== LOC409954 (thioredoxin-dependent peroxiredoxin) in Apis mellifera ==

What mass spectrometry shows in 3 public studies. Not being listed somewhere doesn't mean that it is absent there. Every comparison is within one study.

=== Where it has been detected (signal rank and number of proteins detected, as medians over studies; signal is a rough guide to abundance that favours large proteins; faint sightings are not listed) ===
whole body  #85 of 1700 (1 study)
sperm  #120 of 3400 (1 study)
venom  #240 of 450 (1 study)